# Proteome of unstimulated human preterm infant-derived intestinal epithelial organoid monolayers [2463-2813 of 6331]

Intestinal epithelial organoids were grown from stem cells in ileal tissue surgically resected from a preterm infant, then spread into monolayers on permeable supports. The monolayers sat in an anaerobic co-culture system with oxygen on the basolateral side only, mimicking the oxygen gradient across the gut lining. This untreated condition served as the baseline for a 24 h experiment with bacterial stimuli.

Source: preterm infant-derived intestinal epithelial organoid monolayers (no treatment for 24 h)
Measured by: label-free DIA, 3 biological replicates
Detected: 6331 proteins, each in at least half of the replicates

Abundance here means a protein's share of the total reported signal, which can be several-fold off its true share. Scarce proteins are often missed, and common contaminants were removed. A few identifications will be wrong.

| rank | symbol | protein | share (ppm) |
| --- | --- | --- | --- |
| 2463 | PIK3C2A | Phosphatidylinositol 4-phosphate 3-kinase C2 domain-containing subunit alpha | 29 |
| 2464 | ALAS1 | 5-aminolevulinate synthase, non-specific, mitochondrial | 29 |
| 2465 | CYB5R1 | NADH-cytochrome b5 reductase 1 | 29 |
| 2466 | GOLPH3L | Golgi phosphoprotein 3-like | 29 |
| 2467 | ABCB7 | Iron-sulfur clusters transporter ABCB7, mitochondrial | 29 |
| 2468 | SYNPO | Synaptopodin | 29 |
| 2469 | SNRPB2 | U2 small nuclear ribonucleoprotein B'' | 29 |
| 2470 | SCO1 | Protein SCO1 homolog, mitochondrial | 29 |
| 2471 | MRPL45 | Large ribosomal subunit protein mL45 | 29 |
| 2472 | LSM6 | U6 snRNA-associated Sm-like protein LSm6 | 29 |
| 2473 | MAP2K4 | Dual specificity mitogen-activated protein kinase kinase 4 | 29 |
| 2474 | PTPN11 | Tyrosine-protein phosphatase non-receptor type 11 | 29 |
| 2475 | MAPK13 | Mitogen-activated protein kinase 13 | 29 |
| 2476 | ARHGEF7 | Rho guanine nucleotide exchange factor 7 | 29 |
| 2477 | POLR2C | DNA-directed RNA polymerase II subunit RPB3 | 29 |
| 2478 | TTC39B | Tetratricopeptide repeat protein 39B | 29 |
| 2479 | SLC25A40 | Mitochondrial glutathione transporter SLC25A40 | 29 |
| 2480 | MT-ND5 | NADH-ubiquinone oxidoreductase chain 5 | 29 |
| 2481 | MGAT3 | Beta-1,4-mannosyl-glycoprotein 4-beta-N-acetylglucosaminyltransferase | 29 |
| 2482 | PPM1A | Protein phosphatase 1A | 29 |
| 2483 | APOO | MICOS complex subunit MIC26 | 29 |
| 2484 | RAE1 | mRNA export factor RAE1 | 29 |
| 2485 | LNPK | Endoplasmic reticulum junction formation protein lunapark | 29 |
| 2486 | ACAP2 | Arf-GAP with coiled-coil, ANK repeat and PH domain-containing protein 2 | 29 |
| 2487 | COPS6 | COP9 signalosome complex subunit 6 | 29 |
| 2488 | LAMA3 | Laminin subunit alpha-3 | 29 |
| 2489 | HECTD3 | E3 ubiquitin-protein ligase HECTD3 | 29 |
| 2490 | UBQLN2 | Ubiquilin-2 | 29 |
| 2491 | SRRM2 | Serine/arginine repetitive matrix protein 2 | 29 |
| 2492 | ARMT1 | Damage-control phosphatase ARMT1 | 29 |
| 2493 | SLC35A1 | CMP-sialic acid transporter | 29 |
| 2494 | PLAA | Phospholipase A-2-activating protein | 29 |
| 2495 | ARG2 | Arginase-2, mitochondrial | 29 |
| 2496 | CLCC1 | Chloride channel CLIC-like protein 1 | 29 |
| 2497 | MRPL13 | Large ribosomal subunit protein uL13m | 29 |
| 2498 | LDHD | Probable D-lactate dehydrogenase, mitochondrial | 29 |
| 2499 | MRPS18A | Large ribosomal subunit protein mL66 | 29 |
| 2500 | ITGB5 | Integrin beta-5 | 29 |
| 2501 | GMFB | Glia maturation factor beta | 29 |
| 2502 | ENOPH1 | Enolase-phosphatase E1 | 29 |
| 2503 | RBKS | Ribokinase | 29 |
| 2504 | TSFM | Elongation factor Ts, mitochondrial | 29 |
| 2505 | DAP | Death-associated protein 1 | 29 |
| 2506 | SNX30 | Sorting nexin-30 | 29 |
| 2507 | SEPHS2 | Selenide, water dikinase 2 | 29 |
| 2508 | FBLIM1 | Filamin-binding LIM protein 1 | 29 |
| 2509 | WASL | Actin nucleation-promoting factor WASL | 29 |
| 2510 | PYCR2 | Pyrroline-5-carboxylate reductase 2 | 29 |
| 2511 | PRKCI | Protein kinase C iota type | 29 |
| 2512 | NUDT19 | Acyl-coenzyme A diphosphatase NUDT19 | 29 |
| 2513 | CTBP1 | C-terminal-binding protein 1 | 29 |
| 2514 | LACTB | Serine beta-lactamase-like protein LACTB, mitochondrial | 28 |
| 2515 | COX7A2L | Cytochrome c oxidase subunit 7A2-like, mitochondrial | 28 |
| 2516 | LSM3 | U6 snRNA-associated Sm-like protein LSm3 | 28 |
| 2517 | VPS28 | Vacuolar protein sorting-associated protein 28 homolog | 28 |
| 2518 | ZC3H15 | Zinc finger CCCH domain-containing protein 15 | 28 |
| 2519 | GOSR1 | Golgi SNAP receptor complex member 1 | 28 |
| 2520 | JPT2 | Jupiter microtubule associated homolog 2 | 28 |
| 2521 | ROCK1 | Rho-associated protein kinase 1 | 28 |
| 2522 | PARD6B | Partitioning defective 6 homolog beta | 28 |
| 2523 | NUDT4 | Diphosphoinositol polyphosphate phosphohydrolase 2 | 28 |
| 2524 | LZIC | Protein LZIC | 28 |
| 2525 | MOB4 | MOB-like protein phocein | 28 |
| 2526 | VPS25 | Vacuolar protein-sorting-associated protein 25 | 28 |
| 2527 | RDH14 | Retinol dehydrogenase 14 | 28 |
| 2528 | TMED3 | Transmembrane emp24 domain-containing protein 3 | 28 |
| 2529 | CNOT9 | CCR4-NOT transcription complex subunit 9 | 28 |
| 2530 | XPNPEP2 | Xaa-Pro aminopeptidase 2 | 28 |
| 2531 | MRPS16 | Small ribosomal subunit protein bS16m | 28 |
| 2532 | MT-ND2 | NADH-ubiquinone oxidoreductase chain 2 | 28 |
| 2533 | TMEM106B | Transmembrane protein 106B | 28 |
| 2534 | GALNT4 | Polypeptide N-acetylgalactosaminyltransferase 4 | 28 |
| 2535 | H1-10 | Histone H1.10 | 28 |
| 2536 | RHOT1 | Mitochondrial Rho GTPase 1 | 28 |
| 2537 | DNM3 | Dynamin-3 | 28 |
| 2538 | BIN1 | Myc box-dependent-interacting protein 1 | 28 |
| 2539 | LSM12 | Protein LSM12 | 28 |
| 2540 | OSBPL8 | Oxysterol-binding protein-related protein 8 | 28 |
| 2541 | ACP2 | Lysosomal acid phosphatase | 28 |
| 2542 | ADSL | Adenylosuccinate lyase | 28 |
| 2543 | RP2 | Protein XRP2 | 28 |
| 2544 | ASH2L | Set1/Ash2 histone methyltransferase complex subunit ASH2 | 28 |
| 2545 | DCUN1D1 | DCN1-like protein 1 | 28 |
| 2546 | GPT2 | Alanine aminotransferase 2 | 28 |
| 2547 | DMBT1 | Scavenger receptor cysteine-rich domain-containing protein DMBT1 | 28 |
| 2548 | C10orf67 | Uncharacterized protein C10orf67, mitochondrial | 28 |
| 2549 | CDC42BPB | Serine/threonine-protein kinase MRCK beta | 28 |
| 2550 | COG6 | Conserved oligomeric Golgi complex subunit 6 | 28 |
| 2551 | UNC45A | Protein unc-45 homolog A | 28 |
| 2552 | MRPL46 | Large ribosomal subunit protein mL46 | 28 |
| 2553 | AAMDC | Mth938 domain-containing protein | 28 |
| 2554 | CZIB | CXXC motif containing zinc binding protein | 28 |
| 2555 | TCERG1 | Transcription elongation regulator 1 | 28 |
| 2556 | LUZP1 | Leucine zipper protein 1 | 28 |
| 2557 | UBE2O | (E3-independent) E2 ubiquitin-conjugating enzyme | 28 |
| 2558 | TOM1L1 | TOM1-like protein 1 | 28 |
| 2559 | RELL1 | RELT-like protein 1 | 28 |
| 2560 | GLG1 | Golgi apparatus protein 1 | 28 |
| 2561 | KHK | Ketohexokinase | 28 |
| 2562 | CCDC51 | Mitochondrial potassium channel | 28 |
| 2563 | CPSF7 | Cleavage and polyadenylation specificity factor subunit 7 | 28 |
| 2564 | ACY3 | N-acyl-aromatic-L-amino acid amidohydrolase (carboxylate-forming) | 28 |
| 2565 | STAP2 | Signal-transducing adaptor protein 2 | 28 |
| 2566 | EMC7 | Endoplasmic reticulum membrane protein complex subunit 7 | 28 |
| 2567 | RBM4B/RBM4 | RNA-binding protein 4B | 28 |
| 2568 | MICOS13 | MICOS complex subunit MIC13 | 28 |
| 2569 | MFF | Mitochondrial fission factor | 28 |
| 2570 | CCAR1 | Cell division cycle and apoptosis regulator protein 1 | 27 |
| 2571 | UGT2B7 | UDP-glucuronosyltransferase 2B7 | 27 |
| 2572 | HARS2 | Histidine--tRNA ligase, mitochondrial | 27 |
| 2573 | NAA50 | N-alpha-acetyltransferase 50 | 27 |
| 2574 | MICAL2 | [F-actin]-monooxygenase MICAL2 | 27 |
| 2575 | GPR108 | Protein GPR108 | 27 |
| 2576 | CARS2 | Probable cysteine--tRNA ligase, mitochondrial | 27 |
| 2577 | PEX14 | Peroxisomal membrane protein PEX14 | 27 |
| 2578 | SKIC2 | Superkiller complex protein 2 | 27 |
| 2579 | PPP2R5A | Serine/threonine-protein phosphatase 2A 56 kDa regulatory subunit alpha isoform | 27 |
| 2580 | D2HGDH | D-2-hydroxyglutarate dehydrogenase, mitochondrial | 27 |
| 2581 | NT5E | 5'-nucleotidase | 27 |
| 2582 | NUP98 | Nuclear pore complex protein Nup98-Nup96 | 27 |
| 2583 | POFUT2 | GDP-fucose protein O-fucosyltransferase 2 | 27 |
| 2584 | IGFBP3 | Insulin-like growth factor-binding protein 3 | 27 |
| 2585 | PLEKHA6 | Pleckstrin homology domain-containing family A member 6 | 27 |
| 2586 | AGPAT5 | 1-acyl-sn-glycerol-3-phosphate acyltransferase epsilon | 27 |
| 2587 | TIPRL | TIP41-like protein | 27 |
| 2588 | LYN | Tyrosine-protein kinase Lyn | 27 |
| 2589 | MICAL1 | [F-actin]-monooxygenase MICAL1 | 27 |
| 2590 | CELF1 | CUGBP Elav-like family member 1 | 27 |
| 2591 | PLCD3 | 1-phosphatidylinositol 4,5-bisphosphate phosphodiesterase delta-3 | 27 |
| 2592 | PNPT1 | Polyribonucleotide nucleotidyltransferase 1, mitochondrial | 27 |
| 2593 | NARS2 | Asparaginyl-tRNA synthetase | 27 |
| 2594 | RAB3GAP1 | Rab3 GTPase-activating protein catalytic subunit | 27 |
| 2595 | DNMBP | Dynamin-binding protein | 27 |
| 2596 | ADIPOR2 | Adiponectin receptor protein 2 | 27 |
| 2597 | GAR1 | H/ACA ribonucleoprotein complex subunit 1 | 27 |
| 2598 | GYS1 | Glycogen [starch] synthase, muscle | 27 |
| 2599 | SAT2 | Thialysine N-epsilon-acetyltransferase | 27 |
| 2600 | ARAP1 | Arf-GAP with Rho-GAP domain, ANK repeat and PH domain-containing protein 1 | 27 |
| 2601 | MFN2 | Mitofusin-2 | 27 |
| 2602 | BTNL8 | Butyrophilin-like protein 8 | 27 |
| 2603 | MTHFR | Methylenetetrahydrofolate reductase (NADPH) | 27 |
| 2604 | S100A13 | Protein S100-A13 | 27 |
| 2605 | EPB41 | Protein 4.1 | 27 |
| 2606 | OSBPL3 | Oxysterol-binding protein-related protein 3 | 27 |
| 2607 | FAAH | Fatty-acid amide hydrolase 1 | 27 |
| 2608 | MAVS | Mitochondrial antiviral-signaling protein | 27 |
| 2609 | NEDD4 | E3 ubiquitin-protein ligase NEDD4 | 27 |
| 2610 | PMVK | Phosphomevalonate kinase | 27 |
| 2611 | MSI2 | RNA-binding protein Musashi homolog 2 | 27 |
| 2612 | EMC2 | ER membrane protein complex subunit 2 | 27 |
| 2613 | RNASET2 | Ribonuclease T2 | 27 |
| 2614 | S100A4 | Protein S100-A4 | 27 |
| 2615 | NLN | Neurolysin, mitochondrial | 27 |
| 2616 | PDSS2 | All trans-polyprenyl-diphosphate synthase PDSS2 | 27 |
| 2617 | PLCG2 | 1-phosphatidylinositol 4,5-bisphosphate phosphodiesterase gamma-2 | 27 |
| 2618 | YARS2 | Tyrosine--tRNA ligase, mitochondrial | 27 |
| 2619 | SVIL | Supervillin | 27 |
| 2620 | SCYL1 | N-terminal kinase-like protein | 27 |
| 2621 | REEP3 | Receptor expression-enhancing protein 3 | 27 |
| 2622 | CXorf38 | Uncharacterized protein CXorf38 | 27 |
| 2623 | SC5D | Lathosterol oxidase | 27 |
| 2624 | SMC1A | Structural maintenance of chromosomes protein 1A | 27 |
| 2625 | EEA1 | Early endosome antigen 1 | 26 |
| 2626 | KIAA0319L | Dyslexia-associated protein KIAA0319-like protein | 26 |
| 2627 | UBE4A | Ubiquitin conjugation factor E4 A | 26 |
| 2628 | SMARCC2 | SWI/SNF complex subunit SMARCC2 | 26 |
| 2629 | KIF2A | Kinesin-like protein KIF2A | 26 |
| 2630 | CISD3 | CDGSH iron-sulfur domain-containing protein 3, mitochondrial | 26 |
| 2631 | PTTG1IP | Pituitary tumor-transforming gene 1 protein-interacting protein | 26 |
| 2632 | TMUB1 | Transmembrane and ubiquitin-like domain-containing protein 1 | 26 |
| 2633 | B3GNT3 | N-acetyllactosaminide beta-1,3-N-acetylglucosaminyltransferase 3 | 26 |
| 2634 | RIPK1 | Receptor-interacting serine/threonine-protein kinase 1 | 26 |
| 2635 | XRN2 | 5'-3' exoribonuclease 2 | 26 |
| 2636 | RMND1 | Required for meiotic nuclear division protein 1 homolog | 26 |
| 2637 | RCC2 | Protein RCC2 | 26 |
| 2638 | SLC39A11 | Zinc transporter ZIP11 | 26 |
| 2639 | ANGPTL4 | Angiopoietin-related protein 4 | 26 |
| 2640 | PIP4K2C | Phosphatidylinositol 5-phosphate 4-kinase type-2 gamma | 26 |
| 2641 | RNMT | mRNA cap guanine-N(7) methyltransferase | 26 |
| 2642 | LAMTOR2 | Ragulator complex protein LAMTOR2 | 26 |
| 2643 | DDX18 | ATP-dependent RNA helicase DDX18 | 26 |
| 2644 | MYG1 | MYG1 exonuclease | 26 |
| 2645 | EPB41L5 | Band 4.1-like protein 5 | 26 |
| 2646 | SPRYD7 | SPRY domain-containing protein 7 | 26 |
| 2647 | TUBB3 | Tubulin beta-3 chain | 26 |
| 2648 | STUB1 | E3 ubiquitin-protein ligase CHIP | 26 |
| 2649 | CEP350 | Centrosome-associated protein 350 | 26 |
| 2650 | BNIP1 | Vesicle transport protein SEC20 | 26 |
| 2651 | PPP5C | Serine/threonine-protein phosphatase 5 | 26 |
| 2652 | PES1 | Pescadillo homolog | 26 |
| 2653 | MRPS35 | Small ribosomal subunit protein mS35 | 26 |
| 2654 | MRPL49 | Large ribosomal subunit protein mL49 | 26 |
| 2655 | PECR | Peroxisomal trans-2-enoyl-CoA reductase | 26 |
| 2656 | EMC8 | ER membrane protein complex subunit 8 | 26 |
| 2657 | NEK7 | Serine/threonine-protein kinase Nek7 | 26 |
| 2658 | ITM2B | Integral membrane protein 2B | 26 |
| 2659 | PITPNM1 | Membrane-associated phosphatidylinositol transfer protein 1 | 26 |
| 2660 | CTBP2 | C-terminal-binding protein 2 | 26 |
| 2661 | UBXN6 | UBX domain-containing protein 6 | 26 |
| 2662 | HS3ST1 | Heparan sulfate glucosamine 3-O-sulfotransferase 1 | 26 |
| 2663 | CIRBP | Cold-inducible RNA-binding protein | 26 |
| 2664 | RBM25 | RNA-binding protein 25 | 26 |
| 2665 | SLC12A7 | Solute carrier family 12 member 7 | 26 |
| 2666 | MFSD10 | Major facilitator superfamily domain-containing protein 10 | 26 |
| 2667 | TRAPPC10 | Trafficking protein particle complex subunit 10 | 26 |
| 2668 | PANK4 | 4'-phosphopantetheine phosphatase | 26 |
| 2669 | FAM91A1 | Protein FAM91A1 | 26 |
| 2670 | TSPAN15 | Tetraspanin-15 | 26 |
| 2671 | SLC1A1 | Excitatory amino acid transporter 3 | 26 |
| 2672 | AGAP3/AGAP1 | Arf-GAP with GTPase, ANK repeat and PH domain-containing protein 3 | 26 |
| 2673 | RPA2 | Replication protein A 32 kDa subunit | 26 |
| 2674 | ANO9 | Anoctamin-9 | 26 |
| 2675 | MRPL4 | Large ribosomal subunit protein uL4m | 26 |
| 2676 | ACP6 | Lysophosphatidic acid phosphatase type 6 | 26 |
| 2677 | FLOT2 | Flotillin-2 | 26 |
| 2678 | PDXP | Chronophin | 26 |
| 2679 | COMTD1 | Catechol O-methyltransferase domain-containing protein 1 | 26 |
| 2680 | PAK4 | Serine/threonine-protein kinase PAK 4 | 26 |
| 2681 | KBTBD11 | Kelch repeat and BTB domain-containing protein 11 | 25 |
| 2682 | NHLRC3 | NHL repeat-containing protein 3 | 25 |
| 2683 | GLUL | Glutamine synthetase | 25 |
| 2684 | NCK2 | Cytoplasmic protein NCK2 | 25 |
| 2685 | HGD | Homogentisate 1,2-dioxygenase | 25 |
| 2686 | TGOLN2 | Trans-Golgi network integral membrane protein 2 | 25 |
| 2687 | GCA | Grancalcin | 25 |
| 2688 | VPS36 | Vacuolar protein-sorting-associated protein 36 | 25 |
| 2689 | PPID | Peptidyl-prolyl cis-trans isomerase D | 25 |
| 2690 | EDC3 | Enhancer of mRNA-decapping protein 3 | 25 |
| 2691 | SRPRA | Signal recognition particle receptor subunit alpha | 25 |
| 2692 | MPRIP | Myosin phosphatase Rho-interacting protein | 25 |
| 2693 | PQBP1 | Polyglutamine-binding protein 1 | 25 |
| 2694 | PTK2B | Protein-tyrosine kinase 2-beta | 25 |
| 2695 | RNF181 | E3 ubiquitin-protein ligase RNF181 | 25 |
| 2696 | PCYOX1L | Prenylcysteine oxidase 1-like | 25 |
| 2697 | EIF3J | Eukaryotic translation initiation factor 3 subunit J | 25 |
| 2698 | DNAJC13 | DnaJ homolog subfamily C member 13 | 25 |
| 2699 | GPAT3 | Glycerol-3-phosphate acyltransferase 3 | 25 |
| 2700 | GOLGA5 | Golgin subfamily A member 5 | 25 |
| 2701 | STMN1 | Stathmin | 25 |
| 2702 | TRAPPC6B | Trafficking protein particle complex subunit 6B | 25 |
| 2703 | STAT6 | Signal transducer and activator of transcription 6 | 25 |
| 2704 | MMS19 | MMS19 nucleotide excision repair protein homolog | 25 |
| 2705 | LMAN2L | VIP36-like protein | 25 |
| 2706 | BOP1 | Ribosome biogenesis protein BOP1 | 25 |
| 2707 | APPL1 | DCC-interacting protein 13-alpha | 25 |
| 2708 | RRAS2 | Ras-related protein R-Ras2 | 25 |
| 2709 | USP15 | Ubiquitin carboxyl-terminal hydrolase 15 | 25 |
| 2710 | ADGRG7 | Adhesion G-protein coupled receptor G7 | 25 |
| 2711 | UGT1A8 | UDP-glucuronosyltransferase 1A8 | 25 |
| 2712 | PNCK | Calcium/calmodulin-dependent protein kinase type 1B | 25 |
| 2713 | DOCK6 | Dedicator of cytokinesis protein 6 | 25 |
| 2714 | PUS1 | Pseudouridylate synthase 1 homolog | 25 |
| 2715 | UBL5 | Ubiquitin-like protein 5 | 25 |
| 2716 | S100P | Protein S100-P | 25 |
| 2717 | UBXN1 | UBX domain-containing protein 1 | 25 |
| 2718 | PMPCB | Mitochondrial-processing peptidase subunit beta | 25 |
| 2719 | NME3 | Nucleoside diphosphate kinase 3 | 25 |
| 2720 | ELMO3 | Engulfment and cell motility protein 3 | 25 |
| 2721 | RMDN3 | Regulator of microtubule dynamics protein 3 | 25 |
| 2722 | EMC6 | ER membrane protein complex subunit 6 | 25 |
| 2723 | TMT1A | Thiol S-methyltransferase TMT1A | 25 |
| 2724 | KDF1 | Keratinocyte differentiation factor 1 | 25 |
| 2725 | FAHD2A | Oxaloacetate tautomerase FAHD2A, mitochondrial | 25 |
| 2726 | MRPL9 | Large ribosomal subunit protein bL9m | 25 |
| 2727 | TRAPPC1 | Trafficking protein particle complex subunit 1 | 25 |
| 2728 | PRPF6 | Pre-mRNA-processing factor 6 | 25 |
| 2729 | PTPRK | Receptor-type tyrosine-protein phosphatase kappa | 25 |
| 2730 | COPS2 | COP9 signalosome complex subunit 2 | 25 |
| 2731 | UBL4A | Ubiquitin-like protein 4A | 25 |
| 2732 | SEC11C | Signal peptidase complex catalytic subunit SEC11C | 25 |
| 2733 | MRPL53 | Large ribosomal subunit protein mL53 | 25 |
| 2734 | ATG5 | Autophagy protein 5 | 25 |
| 2735 | MACC1 | Metastasis-associated in colon cancer protein 1 | 25 |
| 2736 | HCFC1 | Host cell factor 1 | 25 |
| 2737 | SUPV3L1 | ATP-dependent RNA helicase SUPV3L1, mitochondrial | 25 |
| 2738 | USP39 | Ubiquitin carboxyl-terminal hydrolase 39 | 25 |
| 2739 | MRPS33 | Small ribosomal subunit protein mS33 | 25 |
| 2740 | USP47 | Ubiquitin carboxyl-terminal hydrolase 47 | 25 |
| 2741 | FAM210A | Protein FAM210A | 25 |
| 2742 | ATP2B4 | Plasma membrane calcium-transporting ATPase 4 | 24 |
| 2743 | MTMR11 | Myotubularin-related protein 11 | 24 |
| 2744 | MRPS31 | Small ribosomal subunit protein mS31 | 24 |
| 2745 | RBM8A | RNA-binding protein 8A | 24 |
| 2746 | CHCHD1 | Small ribosomal subunit protein mS37 | 24 |
| 2747 | SMARCA2/SMARCA4 | SWI/SNF-related matrix-associated actin-dependent regulator of chromatin subfamily A member 2 | 24 |
| 2748 | COG7 | Conserved oligomeric Golgi complex subunit 7 | 24 |
| 2749 | MRPS15 | Small ribosomal subunit protein uS15m | 24 |
| 2750 | ARHGEF1 | Rho guanine nucleotide exchange factor 1 | 24 |
| 2751 | IK | Protein Red | 24 |
| 2752 | TRMT10C | tRNA methyltransferase 10 homolog C | 24 |
| 2753 | PAXX | Protein PAXX | 24 |
| 2754 | NAT1 | Arylamine N-acetyltransferase 1 | 24 |
| 2755 | TRAPPC4 | Trafficking protein particle complex subunit 4 | 24 |
| 2756 | CCS | Copper chaperone for superoxide dismutase | 24 |
| 2757 | GIPC1 | PDZ domain-containing protein GIPC1 | 24 |
| 2758 | RABL3 | Rab-like protein 3 | 24 |
| 2759 | CEACAM7 | Cell adhesion molecule CEACAM7 | 24 |
| 2760 | RAVER1 | Ribonucleoprotein PTB-binding 1 | 24 |
| 2761 | NBAS | NBAS subunit of NRZ tethering complex | 24 |
| 2762 | PDS5A | Sister chromatid cohesion protein PDS5 homolog A | 24 |
| 2763 | TRAPPC3 | Trafficking protein particle complex subunit 3 | 24 |
| 2764 | WIPF2 | WAS/WASL-interacting protein family member 2 | 24 |
| 2765 | RAD23A | UV excision repair protein RAD23 homolog A | 24 |
| 2766 | ARFGAP1 | ADP-ribosylation factor GTPase-activating protein 1 | 24 |
| 2767 | WASHC5 | WASH complex subunit 5 | 24 |
| 2768 | GIGYF2 | GRB10-interacting GYF protein 2 | 24 |
| 2769 | NPNT | Nephronectin | 24 |
| 2770 | EMC4 | ER membrane protein complex subunit 4 | 24 |
| 2771 | ENTPD8 | Ectonucleoside triphosphate diphosphohydrolase 8 | 24 |
| 2772 | ALG12 | Dol-P-Man:Man(7)GlcNAc(2)-PP-Dol alpha-1,6-mannosyltransferase | 24 |
| 2773 | YIPF6 | Protein YIPF6 | 24 |
| 2774 | ACTL6A | Actin-like protein 6A | 24 |
| 2775 | SIRT2 | NAD-dependent protein deacetylase sirtuin-2 | 24 |
| 2776 | COPS3 | COP9 signalosome complex subunit 3 | 24 |
| 2777 | TNS3 | Tensin-3 | 24 |
| 2778 | SEMA4G | Semaphorin-4G | 24 |
| 2779 | PXMP2 | Peroxisomal membrane protein 2 | 24 |
| 2780 | EVPL | Envoplakin | 24 |
| 2781 | CD82 | CD82 antigen | 24 |
| 2782 | MRPL41 | Large ribosomal subunit protein mL41 | 24 |
| 2783 | AVL9 | Late secretory pathway protein AVL9 homolog | 24 |
| 2784 | DHPS | Deoxyhypusine synthase | 24 |
| 2785 | CLDN1 | Claudin-1 | 24 |
| 2786 | NOP10 | H/ACA ribonucleoprotein complex subunit 3 | 24 |
| 2787 | SYK | Tyrosine-protein kinase SYK | 24 |
| 2788 | DNAJC10 | DnaJ homolog subfamily C member 10 | 24 |
| 2789 | MRPL44 | Large ribosomal subunit protein mL44 | 24 |
| 2790 | USP10 | Ubiquitin carboxyl-terminal hydrolase 10 | 24 |
| 2791 | RPE | Ribulose-phosphate 3-epimerase | 24 |
| 2792 | ARMC1 | Armadillo repeat-containing protein 1 | 24 |
| 2793 | MRPL47 | Large ribosomal subunit protein uL29m | 24 |
| 2794 | NFKB1 | Nuclear factor NF-kappa-B p105 subunit | 24 |
| 2795 | UACA | Uveal autoantigen with coiled-coil domains and ankyrin repeats | 24 |
| 2796 | RETREG2 | Reticulophagy regulator 2 | 24 |
| 2797 | TSC22D2 | TSC22 domain family protein 2 | 24 |
| 2798 | MICU2 | Calcium uptake protein 2, mitochondrial | 24 |
| 2799 | LUC7L3 | Luc7-like protein 3 | 24 |
| 2800 | Q6ZSR9 | Uncharacterized protein FLJ45252 | 24 |
| 2801 | FXR1 | RNA-binding protein FXR1 | 24 |
| 2802 | ILK | Scaffold protein ILK | 24 |
| 2803 | DNM1 | Dynamin-1 | 24 |
| 2804 | FRK | Tyrosine-protein kinase FRK | 24 |
| 2805 | MAN2B1 | Lysosomal alpha-mannosidase | 24 |
| 2806 | EXOC4 | Exocyst complex component 4 | 24 |
| 2807 | PRPF31 | U4/U6 small nuclear ribonucleoprotein Prp31 | 24 |
| 2808 | LRCH1 | Leucine-rich repeat and calponin homology domain-containing protein 1 | 24 |
| 2809 | SNW1 | SNW domain-containing protein 1 | 24 |
| 2810 | ATG3 | Ubiquitin-like-conjugating enzyme ATG3 | 24 |
| 2811 | EXOC3 | Exocyst complex component 3 | 24 |
| 2812 | NDUFB7 | NADH dehydrogenase [ubiquinone] 1 beta subcomplex subunit 7 | 23 |
| 2813 | MECR | Enoyl-[acyl-carrier-protein] reductase, mitochondrial | 23 |